== Proteome of dorsal hippocampal CA3 in home-cage control mice (1 to 263 of 3686) ==

Area CA3 was cut from the dorsal hippocampus of adult C57BL/6J mice along the hippocampal fissure, with tissue from both hemispheres pooled. The animals served as non-stressed controls, housed singly in their home cage and not exposed to forced swimming. Protein levels were quantified by label-free data-independent acquisition mass spectrometry.

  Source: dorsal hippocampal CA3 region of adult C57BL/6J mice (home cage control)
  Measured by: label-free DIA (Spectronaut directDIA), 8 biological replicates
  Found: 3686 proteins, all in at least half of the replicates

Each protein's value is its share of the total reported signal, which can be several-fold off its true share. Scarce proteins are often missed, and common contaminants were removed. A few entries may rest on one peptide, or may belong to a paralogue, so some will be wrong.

Myelin proteolipid protein (Plp1) [P60202]: 28000 ppm; Myelin basic protein (Mbp) [P04370]: 21000 ppm; Pyruvate kinase PKM (Pkm) [P52480]: 17000 ppm; ATP synthase F(1) complex subunit alpha, mitochondrial (Atp5f1a) [Q03265]: 15000 ppm; Glyceraldehyde-3-phosphate dehydrogenase (Gapdh) [P16858]: 13000 ppm; Histone H4 (H4c1) [P62806]: 13000 ppm; Calcium/calmodulin-dependent protein kinase type II subunit alpha (Camk2a) [P11798]: 13000 ppm; Dihydropyrimidinase-related protein 2 (Dpysl2) [O08553]: 12000 ppm; Fructose-bisphosphate aldolase A (Aldoa) [P05064]: 10000 ppm; 14-3-3 protein zeta/delta (Ywhaz) [P63101]: 10000 ppm; Malate dehydrogenase, mitochondrial (Mdh2) [P08249]: 9600 ppm; Sodium/potassium-transporting ATPase subunit beta-1 (Atp1b1) [P14094]: 9400 ppm; ADP/ATP translocase 1 (Slc25a4) [P48962]: 7600 ppm; ATP synthase F(1) complex catalytic subunit beta, mitochondrial (Atp5f1b) [P56480]: 7400 ppm; Creatine kinase B-type (Ckb) [Q04447]: 7400 ppm; Malate dehydrogenase, cytoplasmic (Mdh1) [P14152]: 7400 ppm; Heat shock cognate 71 kDa protein (Hspa8) [P63017]: 7300 ppm; 2',3'-cyclic-nucleotide 3'-phosphodiesterase (Cnp) [P16330]: 7100 ppm; Thy-1 membrane glycoprotein (Thy1) [P01831]: 6900 ppm.
Excitatory amino acid transporter 2 (Slc1a2) [P43006]: 6100 ppm; Vesicle-fusing ATPase (Nsf) [P46460]: 5900 ppm; Guanine nucleotide-binding protein G(o) subunit alpha (Gnao1) [P18872]: 5900 ppm; Sodium/potassium-transporting ATPase subunit alpha-3 (Atp1a3) [Q6PIC6]: 5900 ppm; Alpha-enolase (Eno1) [P17182]: 5700 ppm; Triosephosphate isomerase (Tpi1) [P17751]: 5300 ppm; Clathrin heavy chain 1 (Cltc) [Q68FD5]: 5200 ppm; Tubulin beta-5 chain (Tubb5) [P99024]: 4800 ppm; Gamma-enolase (Eno2) [P17183]: 4600 ppm; Hemoglobin subunit alpha (Hba) [P01942]: 4500 ppm; Neuronal membrane glycoprotein M6-a (Gpm6a) [P35802]: 4400 ppm; Aspartate aminotransferase, cytoplasmic (Got1) [P05201]: 4200 ppm; Synapsin-2 (Syn2) [Q64332]: 4100 ppm; ADP/ATP translocase 2 (Slc25a5) [P51881]: 4000 ppm; Phosphatidylethanolamine-binding protein 1 (Pebp1) [P70296]: 4000 ppm; Non-selective voltage-gated ion channel VDAC1 (Vdac1) [Q60932]: 4000 ppm; Heat shock protein HSP 90-beta (Hsp90ab1) [P11499]: 3900 ppm; Synaptophysin (Syp) [Q62277]: 3900 ppm; Guanine nucleotide-binding protein G(I)/G(S)/G(T) subunit beta-1 (Gnb1) [P62874]: 3900 ppm.
Cytochrome c oxidase subunit 2 (Mtco2) [P00405]: 3900 ppm; Ras-related protein Rab-3A (Rab3a) [P63011]: 3900 ppm; Tubulin beta-4A chain (Tubb4a) [Q9D6F9]: 3700 ppm; Cytochrome c oxidase subunit 4 isoform 1, mitochondrial (Cox4i1) [P19783]: 3600 ppm; Pyruvate dehydrogenase E1 component subunit alpha, somatic form, mitochondrial (Pdha1) [P35486]: 3500 ppm; Aconitate hydratase, mitochondrial (Aco2) [Q99KI0]: 3400 ppm; Phosphoglycerate mutase 1 (Pgam1) [Q9DBJ1]: 3300 ppm; Synapsin-1 (Syn1) [O88935]: 3300 ppm; Ubiquitin carboxyl-terminal hydrolase isozyme L1 (Uchl1) [Q9R0P9]: 3300 ppm; Tubulin beta-2A chain (Tubb2a) [Q7TMM9]: 3200 ppm; Citrate synthase, mitochondrial (Cs) [Q9CZU6]: 3200 ppm; Aspartate aminotransferase, mitochondrial (Got2) [P05202]: 3100 ppm; Tubulin beta-4B chain (Tubb4b) [P68372]: 3100 ppm; Syntaxin-binding protein 1 (Stxbp1) [O08599]: 2900 ppm; ATP synthase peripheral stalk subunit OSCP, mitochondrial (Atp5po) [Q9DB20]: 2900 ppm; Sodium/potassium-transporting ATPase subunit alpha-1 (Atp1a1) [Q8VDN2]: 2800 ppm; Glial fibrillary acidic protein (Gfap) [P03995]: 2800 ppm; Protein phosphatase 3 catalytic subunit alpha (Ppp3ca) [P63328]: 2800 ppm; V-type proton ATPase catalytic subunit A (Atp6v1a) [P50516]: 2800 ppm.
L-lactate dehydrogenase A chain (Ldha) [P06151]: 2700 ppm; 14-3-3 protein epsilon (Ywhae) [P62259]: 2700 ppm; Alpha-internexin (Ina) [P46660]: 2700 ppm; Glutamine synthetase (Glul) [P15105]: 2600 ppm; Fructose-bisphosphate aldolase C (Aldoc) [P05063]: 2600 ppm; Sodium/potassium-transporting ATPase subunit alpha-2 (Atp1a2) [Q6PIE5]: 2600 ppm; Peroxiredoxin-5, mitochondrial (Prdx5) [P99029]: 2500 ppm; Hexokinase-1 (Hk1) [P17710]: 2400 ppm; Peptidyl-prolyl cis-trans isomerase A (Ppia) [P17742]: 2400 ppm; Isocitrate dehydrogenase [NAD] subunit alpha, mitochondrial (Idh3a) [Q9D6R2]: 2400 ppm; Glutathione hydrolase 7 (Ggt7) [Q99JP7]: 2400 ppm; Phosphoglycerate kinase 1 (Pgk1) [P09411]: 2400 ppm; Guanine nucleotide-binding protein G(I)/G(S)/G(T) subunit beta-2 (Gnb2) [P62880]: 2300 ppm; V-type proton ATPase subunit B, brain isoform (Atp6v1b2) [P62814]: 2300 ppm; Dihydrolipoyllysine-residue acetyltransferase component of pyruvate dehydrogenase complex, mitochondrial (Dlat) [Q8BMF4]: 2200 ppm; Tubulin beta-1 chain (Tubb1) [A2AQ07]: 2200 ppm; Solute carrier family 25 member 3 (Slc25a3) [Q8VEM8]: 2200 ppm; Myelin-oligodendrocyte glycoprotein (Mog) [Q61885]: 2100 ppm; Profilin-1 (Pfn1) [P62962]: 2100 ppm.
Neurochondrin (Ncdn) [Q9Z0E0]: 2100 ppm; Glucose-6-phosphate isomerase (Gpi) [P06745]: 2100 ppm; Spectrin alpha chain, non-erythrocytic 1 (Sptan1) [P16546]: 2000 ppm; Neurofilament light polypeptide (Nefl) [P08551]: 2000 ppm; Creatine kinase U-type, mitochondrial (Ckmt1) [P30275]: 2000 ppm; Excitatory amino acid transporter 1 (Slc1a3) [P56564]: 2000 ppm; Dynamin-1 (Dnm1) [P39053]: 2000 ppm; V-type proton ATPase 116 kDa subunit a 1 (Atp6v0a1) [Q9Z1G4]: 2000 ppm; Neurofilament medium polypeptide (Nefm) [P08553]: 1900 ppm; Calcium/calmodulin-dependent protein kinase type II subunit beta (Camk2b) [P28652]: 1900 ppm; Ketimine reductase mu-crystallin (Crym) [O54983]: 1900 ppm; 14-3-3 protein eta (Ywhah) [P68510]: 1900 ppm; Dihydropyrimidinase-related protein 1 (Crmp1) [P97427]: 1900 ppm; Spectrin beta chain, non-erythrocytic 1 (Sptbn1) [Q62261]: 1900 ppm; L-lactate dehydrogenase B chain (Ldhb) [P16125]: 1900 ppm; Non-selective voltage-gated ion channel VDAC2 (Vdac2) [Q60930]: 1800 ppm; Myelin-associated glycoprotein (Mag) [P20917]: 1800 ppm; Plasma membrane calcium-transporting ATPase 1 (Atp2b1) [G5E829]: 1800 ppm; V-type proton ATPase subunit E 1 (Atp6v1e1) [P50518]: 1800 ppm.
Peroxiredoxin-6 (Prdx6) [O08709]: 1800 ppm; Synaptogyrin-3 (Syngr3) [Q8R191]: 1800 ppm; Heterogeneous nuclear ribonucleoproteins A2/B1 (Hnrnpa2b1) [O88569]: 1700 ppm; Pyruvate dehydrogenase E1 component subunit beta, mitochondrial (Pdhb) [Q9D051]: 1700 ppm; Contactin-1 (Cntn1) [P12960]: 1700 ppm; Heat shock protein HSP 90-alpha (Hsp90aa1) [P07901]: 1700 ppm; Tubulin polymerization-promoting protein (Tppp) [Q7TQD2]: 1700 ppm; Cytochrome b-c1 complex subunit 1, mitochondrial (Uqcrc1) [Q9CZ13]: 1700 ppm; V-type proton ATPase subunit d 1 (Atp6v0d1) [P51863]: 1700 ppm; Uncharacterized protein KIAA1671 (Kiaa1671) [Q8BRV5]: 1700 ppm; 14-3-3 protein gamma (Ywhag) [P61982]: 1700 ppm; Cytochrome c oxidase subunit NDUFA4 (Ndufa4) [Q62425]: 1700 ppm; Macrophage migration inhibitory factor (Mif) [P34884]: 1600 ppm; Cytochrome c, somatic (Cycs) [P62897]: 1600 ppm; Tubulin beta-6 chain (Tubb6) [Q922F4]: 1500 ppm; Brain acid soluble protein 1 (Basp1) [Q91XV3]: 1500 ppm; Rab GDP dissociation inhibitor alpha (Gdi1) [P50396]: 1500 ppm; Ubiquitin-like modifier-activating enzyme 1 (Uba1) [Q02053]: 1500 ppm; Calcium/calmodulin-dependent protein kinase type II subunit delta (Camk2d) [Q6PHZ2]: 1500 ppm.
Syntaxin-1B (Stx1b) [P61264]: 1500 ppm; ATP synthase F(1) complex subunit gamma, mitochondrial (Atp5f1c) [Q91VR2]: 1500 ppm; Nuclear transport factor 2 (Nutf2) [P61971]: 1400 ppm; Microtubule-associated protein 1A (Map1a) [Q9QYR6]: 1400 ppm; Succinate--CoA ligase [ADP-forming] subunit beta, mitochondrial (Sucla2) [Q9Z2I9]: 1400 ppm; Calcineurin subunit B type 1 (Ppp3r1) [Q63810]: 1400 ppm; Peroxiredoxin-2 (Prdx2) [Q61171]: 1400 ppm; Cytochrome c1, heme protein, mitochondrial (Cyc1) [Q9D0M3]: 1400 ppm; Synaptotagmin-1 (Syt1) [P46096]: 1400 ppm; Dual specificity calcium/calmodulin-dependent 3',5'-cyclic nucleotide phosphodiesterase 1A (Pde1a) [Q61481]: 1400 ppm; Neural cell adhesion molecule 1 (Ncam1) [P13595]: 1400 ppm; Small ribosomal subunit protein uS5 (Rps2) [P25444]: 1400 ppm; NAD-dependent protein deacetylase sirtuin-2 (Sirt2) [Q8VDQ8]: 1400 ppm; Glutamate dehydrogenase 1, mitochondrial (Glud1) [P26443]: 1400 ppm; Hemoglobin subunit beta-1 (Hbb-b1) [P02088]: 1400 ppm; Transitional endoplasmic reticulum ATPase (Vcp) [Q01853]: 1400 ppm; NADH-ubiquinone oxidoreductase 75 kDa subunit, mitochondrial (Ndufs1) [Q91VD9]: 1400 ppm; Microtubule-associated protein 2 (Map2) [P20357]: 1300 ppm; Visinin-like protein 1 (Vsnl1) [P62761]: 1300 ppm.
ATP synthase F(0) complex subunit e, mitochondrial (Atp5me) [Q06185]: 1300 ppm; Amphiphysin (Amph) [Q7TQF7]: 1300 ppm; Glutathione S-transferase P 1 (Gstp1) [P19157]: 1300 ppm; Electrogenic aspartate/glutamate antiporter SLC25A12, mitochondrial (Slc25a12) [Q8BH59]: 1300 ppm; 14-3-3 protein beta/alpha (Ywhab) [Q9CQV8]: 1300 ppm; Microtubule-associated protein tau (Mapt) [P10637]: 1300 ppm; 4-aminobutyrate aminotransferase, mitochondrial (Abat) [P61922]: 1300 ppm; Brevican core protein (Bcan) [Q61361]: 1300 ppm; Tubulin beta-3 chain (Tubb3) [Q9ERD7]: 1300 ppm; 14-3-3 protein theta (Ywhaq) [P68254]: 1300 ppm; Limbic system-associated membrane protein (Lsamp) [Q8BLK3]: 1300 ppm; Synaptogyrin-1 (Syngr1) [O55100]: 1300 ppm; Glutathione S-transferase Mu 1 (Gstm1) [P10649]: 1300 ppm; F-actin-capping protein subunit beta (Capzb) [P47757]: 1200 ppm; Peroxiredoxin-1 (Prdx1) [P35700]: 1200 ppm; Dihydrolipoyl dehydrogenase, mitochondrial (Dld) [O08749]: 1200 ppm; ATP synthase F(0) complex subunit f, mitochondrial (Atp5mf) [P56135]: 1200 ppm; CD81 antigen (Cd81) [P35762]: 1200 ppm; Heterogeneous nuclear ribonucleoprotein K (Hnrnpk) [P61979]: 1200 ppm.
Actin-related protein 2/3 complex subunit 1A (Arpc1a) [Q9R0Q6]: 1200 ppm; Stress-70 protein, mitochondrial (Hspa9) [P38647]: 1200 ppm; Synaptosomal-associated protein 25 (Snap25) [P60879]: 1200 ppm; 60 kDa heat shock protein, mitochondrial (Hspd1) [P63038]: 1200 ppm; Synaptic vesicle glycoprotein 2A (Sv2a) [Q9JIS5]: 1200 ppm; ATP synthase F(0) complex subunit g, mitochondrial (Atp5mg) [Q9CPQ8]: 1200 ppm; Gamma-soluble NSF attachment protein (Napg) [Q9CWZ7]: 1100 ppm; Cytochrome c oxidase subunit 5B, mitochondrial (Cox5b) [P19536]: 1100 ppm; Protein kinase C and casein kinase substrate in neurons protein 1 (Pacsin1) [Q61644]: 1100 ppm; Actin-related protein 2/3 complex subunit 3 (Arpc3) [Q9JM76]: 1100 ppm; ATP synthase peripheral stalk subunit d, mitochondrial (Atp5pd) [Q9DCX2]: 1100 ppm; Microtubule-associated protein 1B (Map1b) [P14873]: 1100 ppm; Cofilin-1 (Cfl1) [P18760]: 1100 ppm; WD repeat-containing protein 1 (Wdr1) [O88342]: 1100 ppm; Protein kinase C gamma type (Prkcg) [P63318]: 1100 ppm; Calreticulin (Calr) [P14211]: 1100 ppm; Adenylate kinase isoenzyme 1 (Ak1) [Q9R0Y5]: 1100 ppm; Superoxide dismutase [Cu-Zn] (Sod1) [P08228]: 1100 ppm; AP-2 complex subunit beta (Ap2b1) [Q9DBG3]: 1100 ppm.
Albumin (Alb) [P07724]: 1100 ppm; Transketolase (Tkt) [P40142]: 1100 ppm; Amino acid transporter heavy chain SLC3A2 (Slc3a2) [P10852]: 1100 ppm; Neuroplastin (Nptn) [P97300]: 1000 ppm; Cytochrome c oxidase subunit 6B1 (Cox6b1) [P56391]: 1000 ppm; Succinate-semialdehyde dehydrogenase, mitochondrial (Aldh5a1) [Q8BWF0]: 1000 ppm; Actin-related protein 3 (Actr3) [Q99JY9]: 1000 ppm; Non-selective voltage-gated ion channel VDAC3 (Vdac3) [Q60931]: 1000 ppm; Myc box-dependent-interacting protein 1 (Bin1) [O08539]: 1000 ppm; Vesicle-associated membrane protein 2 (Vamp2) [P63044]: 1000 ppm; Oligodendrocyte-myelin glycoprotein (Omg) [Q63912]: 1000 ppm; Carbonic anhydrase 2 (Ca2) [P00920]: 1000 ppm; Adenosine 5'-monophosphoramidase HINT1 (Hint1) [P70349]: 990 ppm; Beta-synuclein (Sncb) [Q91ZZ3]: 990 ppm; Protein disulfide-isomerase A3 (Pdia3) [P27773]: 990 ppm; Mitogen-activated protein kinase 1 (Mapk1) [P63085]: 990 ppm; Ubiquitin-conjugating enzyme E2 N (Ube2n) [P61089]: 990 ppm; 10 kDa heat shock protein, mitochondrial (Hspe1) [Q64433]: 990 ppm; Tubulin beta-2B chain (Tubb2b) [Q9CWF2]: 990 ppm.
F-actin-capping protein subunit alpha-2 (Capza2) [P47754]: 980 ppm; Cytochrome b-c1 complex subunit 2, mitochondrial (Uqcrc2) [Q9DB77]: 980 ppm; Cytochrome c oxidase subunit 6C (Cox6c) [Q9CPQ1]: 970 ppm; Succinate dehydrogenase [ubiquinone] flavoprotein subunit, mitochondrial (Sdha) [Q8K2B3]: 970 ppm; AP-2 complex subunit mu (Ap2m1) [P84091]: 960 ppm; Acetyl-CoA acetyltransferase, mitochondrial (Acat1) [Q8QZT1]: 960 ppm; Alpha-adducin (Add1) [Q9QYC0]: 950 ppm; Prohibitin 1 (Phb1) [P67778]: 950 ppm; Mitochondrial glutamate carrier 1 (Slc25a22) [Q9D6M3]: 950 ppm; Intercellular adhesion molecule 5 (Icam5) [Q60625]: 930 ppm; Synaptotagmin-5 (Syt5) [Q9R0N5]: 920 ppm; Histone H1.4 (H1-4) [P43274]: 900 ppm; Beta-soluble NSF attachment protein (Napb) [P28663]: 900 ppm; Tenascin-R (Tnr) [Q8BYI9]: 900 ppm; Reticulon-4 (Rtn4) [Q99P72]: 890 ppm; Synaptojanin-1 (Synj1) [Q8CHC4]: 890 ppm; AP-2 complex subunit alpha-1 (Ap2a1) [P17426]: 890 ppm; Endophilin-A3 (Sh3gl3) [Q62421]: 880 ppm; Dihydrolipoyllysine-residue succinyltransferase component of 2-oxoglutarate dehydrogenase complex, mitochondrial (Dlst) [Q9D2G2]: 880 ppm.
Receptor-type tyrosine-protein phosphatase zeta (Ptprz1) [B9EKR1]: 880 ppm; Serine/threonine-protein phosphatase 2A 65 kDa regulatory subunit A alpha isoform (Ppp2r1a) [Q76MZ3]: 880 ppm; Secretory carrier-associated membrane protein 5 (Scamp5) [Q9JKD3]: 880 ppm; Septin-5 (Septin5) [Q9Z2Q6]: 870 ppm; Alpha-soluble NSF attachment protein (Napa) [Q9DB05]: 860 ppm; Coronin-1A (Coro1a) [O89053]: 850 ppm; Ras-related C3 botulinum toxin substrate 1 (Rac1) [P63001]: 830 ppm; Succinate dehydrogenase [ubiquinone] iron-sulfur subunit, mitochondrial (Sdhb) [Q9CQA3]: 830 ppm; Septin-7 (Septin7) [O55131]: 830 ppm; Tetratricopeptide repeat protein 7B (Ttc7b) [E9Q6P5]: 820 ppm; Complexin-2 (Cplx2) [P84086]: 820 ppm; Profilin-2 (Pfn2) [Q9JJV2]: 810 ppm; Isocitrate dehydrogenase [NAD] subunit gamma 1, mitochondrial (Idh3g) [P70404]: 800 ppm; Succinyl-CoA:3-ketoacid coenzyme A transferase 1, mitochondrial (Oxct1) [Q9D0K2]: 800 ppm; Neuronal membrane glycoprotein M6-b (Gpm6b) [P35803]: 800 ppm; Superoxide dismutase [Mn], mitochondrial (Sod2) [P09671]: 800 ppm; Cytochrome c oxidase subunit 5A, mitochondrial (Cox5a) [P12787]: 800 ppm; Plectin (Plec) [Q9QXS1]: 780 ppm; Glycogen phosphorylase, brain form (Pygb) [Q8CI94]: 780 ppm.
Cytochrome b-c1 complex subunit 8 (Uqcrq) [Q9CQ69]: 780 ppm; Inositol monophosphatase 1 (Impa1) [O55023]: 770 ppm; Copine-6 (Cpne6) [Q9Z140]: 770 ppm; T-complex protein 1 subunit gamma (Cct3) [P80318]: 770 ppm; Vimentin (Vim) [P20152]: 770 ppm; Reticulon-1 (Rtn1) [Q8K0T0]: 770 ppm; Receptor-type tyrosine-protein phosphatase S (Ptprs) [B0V2N1]: 760 ppm; Transgelin-3 (Tagln3) [Q9R1Q8]: 760 ppm; NADH dehydrogenase [ubiquinone] 1 alpha subcomplex subunit 10, mitochondrial (Ndufa10) [Q99LC3]: 760 ppm; Coactosin-like protein (Cotl1) [Q9CQI6]: 760 ppm; Glycerol-3-phosphate dehydrogenase, mitochondrial (Gpd2) [Q64521]: 750 ppm; Sarcoplasmic/endoplasmic reticulum calcium ATPase 2 (Atp2a2) [O55143]: 750 ppm; Sideroflexin-3 (Sfxn3) [Q91V61]: 750 ppm; Elongation factor Tu, mitochondrial (Tufm) [Q8BFR5]: 740 ppm; Dynein light chain 2, cytoplasmic (Dynll2) [Q9D0M5]: 740 ppm; Cytochrome b-c1 complex subunit 7 (Uqcrb) [Q9D855]: 740 ppm; NADH dehydrogenase [ubiquinone] iron-sulfur protein 3, mitochondrial (Ndufs3) [Q9DCT2]: 740 ppm; Cell adhesion molecule 2 (Cadm2) [Q8BLQ9]: 730 ppm; ATP synthase F(0) complex subunit 8 (Mtatp8) [P03930]: 720 ppm.
Ras-related protein Rab-7a (Rab7a) [P51150]: 720 ppm; Cytochrome c oxidase subunit 7A2, mitochondrial (Cox7a2) [P48771]: 720 ppm; Immunoglobulin superfamily member 8 (Igsf8) [Q8R366]: 710 ppm; Thioredoxin-dependent peroxide reductase, mitochondrial (Prdx3) [P20108]: 710 ppm; Glutamate receptor 1 (Gria1) [P23818]: 710 ppm; D-3-phosphoglycerate dehydrogenase (Phgdh) [Q61753]: 710 ppm; Lactoylglutathione lyase (Glo1) [Q9CPU0]: 710 ppm; CaM kinase-like vesicle-associated protein (Camkv) [Q3UHL1]: 700 ppm; Parkinson disease protein 7 homolog (Park7) [Q99LX0]: 700 ppm; Endoplasmin (Hsp90b1) [P08113]: 700 ppm; Transcriptional activator protein Pur-alpha (Pura) [P42669]: 700 ppm; Actin-related protein 2/3 complex subunit 2 (Arpc2) [Q9CVB6]: 690 ppm; Actin-related protein 2/3 complex subunit 4 (Arpc4) [P59999]: 690 ppm; Dihydropteridine reductase (Qdpr) [Q8BVI4]: 690 ppm; Poly(rC)-binding protein 1 (Pcbp1) [P60335]: 680 ppm; Prostaglandin E synthase 3 (Ptges3) [Q9R0Q7]: 680 ppm.

The two major myelin proteins rank highest here, ahead of pyruvate kinase and mitochondrial ATP synthase. Synapsin-1, synapsin-2 and Rab3A mark the dense presynaptic terminals of the region, and hemoglobin indicates residual blood.